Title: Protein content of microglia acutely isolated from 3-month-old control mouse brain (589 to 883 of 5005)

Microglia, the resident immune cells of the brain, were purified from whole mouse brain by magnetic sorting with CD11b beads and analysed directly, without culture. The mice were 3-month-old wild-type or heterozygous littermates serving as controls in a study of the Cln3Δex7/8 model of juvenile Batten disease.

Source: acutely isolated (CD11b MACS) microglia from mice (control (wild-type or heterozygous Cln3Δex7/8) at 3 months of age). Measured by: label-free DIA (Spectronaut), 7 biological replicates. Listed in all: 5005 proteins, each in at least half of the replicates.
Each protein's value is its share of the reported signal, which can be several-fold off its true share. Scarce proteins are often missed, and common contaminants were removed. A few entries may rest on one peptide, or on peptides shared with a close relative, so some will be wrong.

gene	accession	protein	share (ppm)	seen in
H2az1/H2az2	P0C0S6	Histone H2A.Z	310	7/7
Ehd4	Q9EQP2	EH domain-containing protein 4	310	7/7
Hdlbp	Q8VDJ3	Vigilin	310	7/7
Vps26a	P40336	Vacuolar protein sorting-associated protein 26A	310	7/7
Pdhx	Q8BKZ9	Pyruvate dehydrogenase protein X component, mitochondrial	310	7/7
Btf3l4	Q9CQH7	Transcription factor BTF3 homolog 4	310	7/7
Rps11	P62281	Small ribosomal subunit protein uS17	310	7/7
Pdia4	P08003	Protein disulfide-isomerase A4	310	7/7
Dync1h1	Q9JHU4	Cytoplasmic dynein 1 heavy chain 1	310	7/7
Brk1	Q91VR8	Protein BRICK1	310	7/7
Lmnb1	P14733	Lamin-B1	310	7/7
Puf60	Q3UEB3	Poly(U)-binding-splicing factor PUF60	310	7/7
Mbnl1	Q9JKP5	Muscleblind-like protein 1	300	7/7
Hnrnpdl	Q9Z130	Heterogeneous nuclear ribonucleoprotein D-like	300	7/7
Lypla2	Q9WTL7	Acyl-protein thioesterase 2	300	7/7
Myl12b	Q3THE2	Myosin regulatory light chain 12B	300	7/7
Map2k1	P31938	Dual specificity mitogen-activated protein kinase kinase 1	300	7/7
Pgrmc1	O55022	Membrane-associated progesterone receptor component 1	300	7/7
Srsf9	Q9D0B0	Serine/arginine-rich splicing factor 9	300	7/7
Vrk1	Q80X41	Serine/threonine-protein kinase VRK1	300	7/7
Suclg1	Q9WUM5	Succinate--CoA ligase [ADP/GDP-forming] subunit alpha, mitochondrial	300	7/7
Snap91	Q61548	Clathrin coat assembly protein AP180	300	7/7
Scarb2	O35114	Lysosome membrane protein 2	300	7/7
Fnbp1l	Q8K012	Formin-binding protein 1-like	300	7/7
Gstm1	P10649	Glutathione S-transferase Mu 1	300	7/7
Pacsin2	Q9WVE8	Protein kinase C and casein kinase substrate in neurons protein 2	300	7/7
Tufm	Q8BFR5	Elongation factor Tu, mitochondrial	300	7/7
Sirt2	Q8VDQ8	NAD-dependent protein deacetylase sirtuin-2	300	7/7
Ssr4	Q62186	Translocon-associated protein subunit delta	300	7/7
Rpl17	Q9CPR4	Large ribosomal subunit protein uL22	300	7/7
Pitpnb	P53811	Phosphatidylinositol transfer protein beta isoform	300	7/7
Rab2a	P53994	Ras-related protein Rab-2A	300	7/7
Mat2a	Q3THS6	S-adenosylmethionine synthase isoform type-2	290	7/7
Uap1l1	Q3TW96	UDP-N-acetylhexosamine pyrophosphorylase-like protein 1	290	7/7
Parp1	P11103	Poly [ADP-ribose] polymerase 1	290	7/7
Tgm2	P21981	Protein-glutamine gamma-glutamyltransferase 2	290	7/7
Ca2	P00920	Carbonic anhydrase 2	290	7/7
Atp5pf	P97450	ATP synthase peripheral stalk subunit F6, mitochondrial	290	7/7
Cct3	P80318	T-complex protein 1 subunit gamma	290	7/7
Vapb	Q9QY76	Vesicle-associated membrane protein-associated protein B	290	7/7
Hdgfl3	Q9JMG7	Hepatoma-derived growth factor-related protein 3	290	7/7
Vdac3	Q60931	Non-selective voltage-gated ion channel VDAC3	290	7/7
Sgpl1	Q8R0X7	Sphingosine-1-phosphate lyase 1	290	7/7
Il16	O54824	Pro-interleukin-16	290	7/7
Copb2	O55029	Coatomer subunit beta'	290	7/7
Sf1	Q64213	Splicing factor 1	290	7/7
Mocs3	A2BDX3	Adenylyltransferase and sulfurtransferase MOCS3	290	7/7
Rps6ka1	P18653	Ribosomal protein S6 kinase alpha-1	290	7/7
Mogs	Q80UM7	Mannosyl-oligosaccharide glucosidase	290	7/7
Pa2g4	P50580	Proliferation-associated protein 2G4	290	7/7
Ilf3	Q9Z1X4	Interleukin enhancer-binding factor 3	280	7/7
Sf3b3	Q921M3	Splicing factor 3B subunit 3	280	7/7
Vars1	Q9Z1Q9	Valine--tRNA ligase	280	7/7
Dynll2	Q9D0M5	Dynein light chain 2, cytoplasmic	280	7/7
Nckap1	P28660	Nck-associated protein 1	280	7/7
Acaa2	Q8BWT1	3-ketoacyl-CoA thiolase, mitochondrial	280	7/7
Psmb9	P28076	Proteasome subunit beta type-9	280	7/7
Sh3glb1	Q9JK48	Endophilin-B1	280	7/7
Ptpa	P58389	Serine/threonine-protein phosphatase 2A activator	280	7/7
Hcfc1	Q61191	Host cell factor 1	280	7/7
Mlec	Q6ZQI3	Malectin	280	7/7
Rpl21	O09167	Large ribosomal subunit protein eL21	280	7/7
Dbnl	Q62418	Drebrin-like protein	280	7/7
Acaa1a	Q921H8	3-ketoacyl-CoA thiolase A, peroxisomal	280	7/7
Cct7	P80313	T-complex protein 1 subunit eta	280	7/7
Rnh1	Q91VI7	Ribonuclease inhibitor	280	7/7
Aldh6a1	Q9EQ20	Methylmalonate-semialdehyde/malonate-semialdehyde dehydrogenase [acylating], mitochondrial	280	7/7
Arrb1	Q8BWG8	Beta-arrestin-1	280	7/7
Hprt1	P00493	Hypoxanthine-guanine phosphoribosyltransferase	280	7/7
Dlat	Q8BMF4	Dihydrolipoyllysine-residue acetyltransferase component of pyruvate dehydrogenase complex, mitochondrial	280	7/7
Ap2b1	Q9DBG3	AP-2 complex subunit beta	280	7/7
Mon1a	Q6PDG8	Vacuolar fusion protein MON1 homolog A	280	7/7
Pygl	Q9ET01	Glycogen phosphorylase, liver form	280	7/7
Lrrc59	Q922Q8	Leucine-rich repeat-containing protein 59	270	7/7
Abracl	Q4KML4	Costars family protein ABRACL	270	7/7
Rnaset2	Q9CQ01	Ribonuclease T2	270	7/7
Ap2a2	P17427	AP-2 complex subunit alpha-2	270	7/7
Erlin2	Q8BFZ9	Erlin-2	270	7/7
Prpf19	Q99KP6	Pre-mRNA-processing factor 19	270	7/7
Map1s	Q8C052	Microtubule-associated protein 1S	270	7/7
Gmpr2	Q99L27	GMP reductase 2	270	7/7
Sae1	Q9R1T2	SUMO-activating enzyme subunit 1	270	7/7
Cbr3	Q8K354	Carbonyl reductase [NADPH] 3	270	7/7
Myh10	Q61879	Myosin-10	270	7/7
Lap3	Q9CPY7	Cytosol aminopeptidase	270	7/7
Fis1	Q9CQ92	Mitochondrial fission 1 protein	270	7/7
Rab10	P61027	Ras-related protein Rab-10	270	7/7
Srm	Q64674	Spermidine synthase	270	7/7
Myl9	Q9CQ19	Myosin regulatory light polypeptide 9	270	7/7
Ybx1	P62960	Y-box-binding protein 1	260	7/7
Prkcsh	O08795	Glucosidase 2 subunit beta	260	7/7
Ogdh	Q60597	2-oxoglutarate dehydrogenase complex component E1	260	7/7
Tor1aip1	Q921T2	Torsin-1A-interacting protein 1	260	7/7
Prpsap2	Q8R574	Phosphoribosyl pyrophosphate synthase-associated protein 2	260	7/7
Ncf4	P97369	Neutrophil cytosol factor 4	260	7/7
Rbbp4	Q60972	Histone-binding protein RBBP4	260	7/7
Rbm39	Q8VH51	RNA-binding protein 39	260	7/7
Hdac1	O09106	Histone deacetylase 1	260	7/7
Eif2s2	Q99L45	Eukaryotic translation initiation factor 2 subunit 2	260	7/7
Bub3	Q9WVA3	Mitotic checkpoint protein BUB3	260	7/7
Yes1	Q04736	Tyrosine-protein kinase Yes	260	7/7
Fkbp1a	P26883	Peptidyl-prolyl cis-trans isomerase FKBP1A	260	7/7
Dpysl4	O35098	Dihydropyrimidinase-related protein 4	260	7/7
Tm9sf3	Q9ET30	Transmembrane 9 superfamily member 3	260	7/7
Chd2	E9PZM4	Chromodomain-helicase-DNA-binding protein 2	260	7/7
Prps1	Q9D7G0	Ribose-phosphate pyrophosphokinase 1	260	7/7
Cyb5b	Q9CQX2	Cytochrome b5 type B	260	7/7
Rps23	P62267	Small ribosomal subunit protein uS12	260	7/7
Uqcrq	Q9CQ69	Cytochrome b-c1 complex subunit 8	260	7/7
Sec61b	Q9CQS8	Protein transport protein Sec61 subunit beta	260	7/7
Lamp2	P17047	Lysosome-associated membrane glycoprotein 2	260	7/7
Rpl36	P47964	Large ribosomal subunit protein eL36	250	7/7
Ndufv1	Q91YT0	NADH dehydrogenase [ubiquinone] flavoprotein 1, mitochondrial	250	7/7
Q91V76	Q91V76	Ester hydrolase C11orf54 homolog	250	7/7
Txndc17	Q9CQM5	Thioredoxin domain-containing protein 17	250	7/7
Atic	Q9CWJ9	Bifunctional purine biosynthesis protein ATIC	250	7/7
Nudt21	Q9CQF3	Cleavage and polyadenylation specificity factor subunit 5	250	7/7
Pla2g15	Q8VEB4	Lysosomal phospholipase A and acyltransferase	250	7/7
Myh11	O08638	Myosin-11	250	7/7
Uqcrh	P99028	Cytochrome b-c1 complex subunit 6, mitochondrial	250	7/7
Nemf	Q8CCP0	Ribosome quality control complex subunit NEMF	250	7/7
Renbp	P82343	N-acylglucosamine 2-epimerase	250	7/7
Pak1	O88643	Serine/threonine-protein kinase PAK 1	250	7/7
Alyref	O08583	THO complex subunit 4	250	7/7
Tagln2	Q9WVA4	Transgelin-2	250	7/7
Gmfg	Q9ERL7	Glia maturation factor gamma	250	7/7
Rad23b	P54728	UV excision repair protein RAD23 homolog B	250	7/7
Cnpy2	Q9QXT0	Protein canopy homolog 2	250	7/7
Sec11a	Q9R0P6	Signal peptidase complex catalytic subunit SEC11A	250	7/7
Daglb	Q91WC9	Diacylglycerol lipase-beta	250	7/7
Uggt1	Q6P5E4	UDP-glucose:glycoprotein glucosyltransferase 1	250	7/7
Psmb7	P70195	Proteasome subunit beta type-7	250	7/7
B2m	P01887	Beta-2-microglobulin	250	7/7
Chmp4b	Q9D8B3	Charged multivesicular body protein 4b	250	7/7
Ranbp1	P34022	Ran-specific GTPase-activating protein	250	7/7
Ssr1	Q9CY50	Translocon-associated protein subunit alpha	250	7/7
Ndufb11	O09111	NADH dehydrogenase [ubiquinone] 1 beta subcomplex subunit 11, mitochondrial	250	7/7
Dynll1	P63168	Dynein light chain 1, cytoplasmic	250	7/7
Ap2s1	P62743	AP-2 complex subunit sigma	240	7/7
Vps29	Q9QZ88	Vacuolar protein sorting-associated protein 29	240	7/7
Cisd2	Q9CQB5	CDGSH iron-sulfur domain-containing protein 2	240	7/7
S100a13	P97352	Protein S100-A13	240	7/7
Znf207	Q9JMD0	BUB3-interacting and GLEBS motif-containing protein ZNF207	240	7/7
Pmpcb	Q9CXT8	Mitochondrial-processing peptidase subunit beta	240	7/7
Atp6v0d1	P51863	V-type proton ATPase subunit d 1	240	7/7
Slc2a1	P17809	Solute carrier family 2, facilitated glucose transporter member 1	240	7/7
Luc7l2	Q7TNC4	Putative RNA-binding protein Luc7-like 2	240	7/7
Ykt6	Q9CQW1	Synaptobrevin homolog YKT6	240	7/7
Sfxn3	Q91V61	Sideroflexin-3	240	7/7
Eif4a3	Q91VC3	Eukaryotic initiation factor 4A-III	240	7/7
Lsm6	P62313	U6 snRNA-associated Sm-like protein LSm6	240	7/7
Rab3il1	Q8VDV3	Guanine nucleotide exchange factor for Rab-3A	240	7/7
Dbi	P31786	Acyl-CoA-binding protein	240	7/7
Tmem33	Q9CR67	Transmembrane protein 33	240	7/7
Fh	P97807	Fumarate hydratase, mitochondrial	240	7/7
Ruvbl1	P60122	RuvB-like 1	240	7/7
Gpd1l	Q3ULJ0	Glycerol-3-phosphate dehydrogenase 1-like protein	240	7/7
Lgals9	O08573	Galectin-9	230	7/7
Sephs1	Q8BH69	Selenide, water dikinase 1	230	7/7
Vps26b	Q8C0E2	Vacuolar protein sorting-associated protein 26B	230	7/7
Asph	Q8BSY0	Aspartyl/asparaginyl beta-hydroxylase	230	7/7
Psmc2	P46471	26S proteasome regulatory subunit 7	230	7/7
Mta2	Q9R190	Metastasis-associated protein MTA2	230	7/7
Gpx1	P11352	Glutathione peroxidase 1	230	7/7
Hadh	Q61425	Hydroxyacyl-coenzyme A dehydrogenase, mitochondrial	230	7/7
Glb1	P23780	Beta-galactosidase	230	7/7
Septin7	O55131	Septin-7	230	7/7
Rbbp9	O88851	Serine hydrolase RBBP9	230	7/7
Csk	P41241	Tyrosine-protein kinase CSK	230	7/7
Ebp	P70245	3-beta-hydroxysteroid-Delta(8),Delta(7)-isomerase	230	7/7
Ndufs4	Q9CXZ1	NADH dehydrogenase [ubiquinone] iron-sulfur protein 4, mitochondrial	230	7/7
Cst3	P21460	Cystatin-C	230	7/7
Gatm	Q9D964	Glycine amidinotransferase, mitochondrial	230	7/7
Ctsc	P97821	Dipeptidyl peptidase 1	230	7/7
Macroh2a1	Q9QZQ8	Core histone macro-H2A.1	230	7/7
Aldh3a2	P47740	Aldehyde dehydrogenase family 3 member A2	230	7/7
Anxa7	Q07076	Annexin A7	230	7/7
Stt3a	P46978	Dolichyl-diphosphooligosaccharide--protein glycosyltransferase subunit STT3A	230	7/7
Tnfaip8l2	Q9D8Y7	Tumor necrosis factor alpha-induced protein 8-like protein 2	230	7/7
Ak2	Q9WTP6	Adenylate kinase 2, mitochondrial	230	7/7
Idh3g	P70404	Isocitrate dehydrogenase [NAD] subunit gamma 1, mitochondrial	230	7/7
Camk2a	P11798	Calcium/calmodulin-dependent protein kinase type II subunit alpha	230	7/7
Lypla1	P97823	Acyl-protein thioesterase 1	230	7/7
Ilf2	Q9CXY6	Interleukin enhancer-binding factor 2	230	7/7
Tbxas1	P36423	Thromboxane-A synthase	230	7/7
Cct6a	P80317	T-complex protein 1 subunit zeta	230	7/7
Pafah1b2	Q61206	Platelet-activating factor acetylhydrolase IB subunit alpha2	230	7/7
Inpp5d	Q9ES52	Phosphatidylinositol 3,4,5-trisphosphate 5-phosphatase 1	230	7/7
Wipf1	Q8K1I7	WAS/WASL-interacting protein family member 1	230	7/7
Spcs2	Q9CYN2	Signal peptidase complex subunit 2	220	7/7
Lgals1	P16045	Galectin-1	220	7/7
Rtcb	Q99LF4	RNA-splicing ligase RtcB homolog	220	7/7
Qdpr	Q8BVI4	Dihydropteridine reductase	220	7/7
Ndufa13	Q9ERS2	NADH dehydrogenase [ubiquinone] 1 alpha subcomplex subunit 13	220	7/7
Glul	P15105	Glutamine synthetase	220	7/7
Gltp	Q9JL62	Glycolipid transfer protein	220	7/7
Gmpr	Q9DCZ1	GMP reductase 1	220	7/7
Txnl1	Q8CDN6	Thioredoxin-like protein 1	220	7/7
Rpl36a	P83882	Large ribosomal subunit protein eL42	220	7/7
Ppm1g	Q61074	Protein phosphatase 1G	220	7/7
Epb41l3	Q9WV92	Band 4.1-like protein 3	220	7/7
Prkcd	P28867	Protein kinase C delta type	220	7/7
Pmm2	Q9Z2M7	Phosphomannomutase 2	220	7/7
Arhgef6	Q8K4I3	Rho guanine nucleotide exchange factor 6	220	7/7
Tra2b	P62996	Transformer-2 protein homolog beta	210	7/7
Dars1	Q922B2	Aspartate--tRNA ligase, cytoplasmic	210	7/7
Nisch	Q80TM9	Nischarin	210	7/7
Psmb6	Q60692	Proteasome subunit beta type-6	210	7/7
Acly	Q91V92	ATP-citrate synthase	210	7/7
Sord	Q64442	Sorbitol dehydrogenase	210	7/7
Nup93	Q8BJ71	Nuclear pore complex protein Nup93	210	7/7
Arhgap1	Q5FWK3	Rho GTPase-activating protein 1	210	7/7
Wars1	P32921	Tryptophan--tRNA ligase, cytoplasmic	210	7/7
Actr1a	P61164	Alpha-centractin	210	7/7
Eif4h	Q9WUK2	Eukaryotic translation initiation factor 4H	210	7/7
Hsd17b12	O70503	Very-long-chain 3-oxoacyl-CoA reductase	210	7/7
Sbds	P70122	Ribosome maturation protein SBDS	210	7/7
Dr1	Q91WV0	Protein Dr1	210	7/7
Eif4b	Q8BGD9	Eukaryotic translation initiation factor 4B	210	7/7
Matr3	Q8K310	Matrin-3	210	7/7
Vsir	Q9D659	V-type immunoglobulin domain-containing suppressor of T-cell activation	210	7/7
Plcg2	Q8CIH5	1-phosphatidylinositol 4,5-bisphosphate phosphodiesterase gamma-2	210	7/7
Mprip	P97434	Myosin phosphatase Rho-interacting protein	210	6/7
Ruvbl2	Q9WTM5	RuvB-like 2	210	7/7
Necap2	Q9D1J1	Adaptin ear-binding coat-associated protein 2	210	7/7
Gpm6a	P35802	Neuronal membrane glycoprotein M6-a	210	7/7
S100a8	P27005	Protein S100-A8	210	7/7
RTRAF	Q9CQE8	RNA transcription, translation and transport factor protein	210	7/7
Cpsf6	Q6NVF9	Cleavage and polyadenylation specificity factor subunit 6	210	7/7
Mpi	Q924M7	Mannose-6-phosphate isomerase	210	7/7
Ppp1r9b	Q6R891	Neurabin-2	210	7/7
Sart3	Q9JLI8	Spliceosome associated factor 3, U4/U6 recycling protein	210	7/7
Prkcb	P68404	Protein kinase C beta type	210	7/7
Arcn1	Q5XJY5	Coatomer subunit delta	210	7/7
Nipsnap2	O55126	Protein NipSnap homolog 2	210	7/7
Cyb5r3	Q9DCN2	NADH-cytochrome b5 reductase 3	210	7/7
Pfkl	P12382	ATP-dependent 6-phosphofructokinase, liver type	210	7/7
F11r	O88792	Junctional adhesion molecule A	210	7/7
Pcnp	Q6P8I4	PEST proteolytic signal-containing nuclear protein	210	7/7
Nampt	Q99KQ4	Nicotinamide phosphoribosyltransferase	200	7/7
Psmd13	Q9WVJ2	26S proteasome non-ATPase regulatory subunit 13	200	7/7
Celf2	Q9Z0H4	CUGBP Elav-like family member 2	200	7/7
Sar1a	P36536	Small COPII coat GTPase SAR1A	200	7/7
Acot1	O55137	Acyl-coenzyme A thioesterase 1	200	7/7
Anxa4	P97429	Annexin A4	200	7/7
Cybc1	Q3TYS2	Cytochrome b-245 chaperone 1	200	7/7
P2ry13	Q9D8I2	P2Y purinoceptor 13	200	7/7
Psmc5	P62196	26S proteasome regulatory subunit 8	200	7/7
Mat2b	Q99LB6	Methionine adenosyltransferase 2 subunit beta	200	7/7
Ccdc93	Q7TQK5	Coiled-coil domain-containing protein 93	200	7/7
Psmd14	O35593	26S proteasome non-ATPase regulatory subunit 14	200	7/7
Tnfaip3	Q60769	Tumor necrosis factor alpha-induced protein 3	200	7/7
Gpx4	O70325	Phospholipid hydroperoxide glutathione peroxidase GPX4	200	7/7
Nsf	P46460	Vesicle-fusing ATPase	200	7/7
Pspc1	Q8R326	Paraspeckle component 1	200	7/7
Skp1	Q9WTX5	S-phase kinase-associated protein 1	200	7/7
Ckmt1	P30275	Creatine kinase U-type, mitochondrial	200	7/7
Rps17	P63276	Small ribosomal subunit protein eS17	200	7/7
Ptbp3	Q8BHD7	Polypyrimidine tract-binding protein 3	200	7/7
Dnpep	Q9Z2W0	Aspartyl aminopeptidase	200	7/7
Rala	P63321	Ras-related protein Ral-A	200	7/7
Ndufa8	Q9DCJ5	NADH dehydrogenase [ubiquinone] 1 alpha subcomplex subunit 8	200	7/7
Fam98b	Q80VD1	Protein FAM98B	200	7/7
Psmd11	Q8BG32	26S proteasome non-ATPase regulatory subunit 11	200	7/7
Dab2	P98078	Disabled homolog 2	200	7/7
Sf3a1	Q8K4Z5	Splicing factor 3A subunit 1	200	7/7
Prmt1	Q9JIF0	Protein arginine N-methyltransferase 1	200	7/7
Lsm4	Q9QXA5	U6 snRNA-associated Sm-like protein LSm4	200	7/7
Rps24	P62849	Small ribosomal subunit protein eS24	200	7/7
Gspt1	Q8R050	Eukaryotic peptide chain release factor GTP-binding subunit ERF3A	200	7/7
Slc12a2	P55012	Solute carrier family 12 member 2	200	7/7
Sec61a1	P61620	Protein transport protein Sec61 subunit alpha isoform 1	200	7/7
Vasp	P70460	Vasodilator-stimulated phosphoprotein	200	7/7
Cbln1	Q9R171	Cerebellin-1	200	7/7
Sec22b	O08547	Vesicle-trafficking protein SEC22b	200	7/7
Cat	P24270	Catalase	200	7/7
Engase	Q8BX80	Cytosolic endo-beta-N-acetylglucosaminidase	200	7/7
Copa	Q8CIE6	Coatomer subunit alpha	200	7/7
Chil3	O35744	Chitinase-like protein 3	200	7/7
Tmed10	Q9D1D4	Transmembrane emp24 domain-containing protein 10	200	7/7
Stt3b	Q3TDQ1	Dolichyl-diphosphooligosaccharide--protein glycosyltransferase subunit STT3B	200	7/7
Acot13	Q9CQR4	Acyl-coenzyme A thioesterase 13	190	7/7
Cdc37	Q61081	Hsp90 co-chaperone Cdc37	190	7/7
Snx17	Q8BVL3	Sorting nexin-17	190	7/7
Ppp1cc	P63087	Serine/threonine-protein phosphatase PP1-gamma catalytic subunit	190	7/7
Snx1	Q9WV80	Sorting nexin-1	190	7/7
Creb1	Q01147	Cyclic AMP-responsive element-binding protein 1	190	7/7
Cpq	Q9WVJ3	Carboxypeptidase Q	190	7/7
Cct5	P80316	T-complex protein 1 subunit epsilon	190	7/7
Tubb2b	Q9CWF2	Tubulin beta-2B chain	190	4/7
Pccb	Q99MN9	Propionyl-CoA carboxylase beta chain, mitochondrial	190	7/7
Ptprc	P06800	Receptor-type tyrosine-protein phosphatase C	190	7/7
Tmx3	Q8BXZ1	Protein disulfide-isomerase TMX3	190	7/7
Dazap1	Q9JII5	DAZ-associated protein 1	190	7/7
Sars1	P26638	Serine--tRNA ligase, cytoplasmic	190	7/7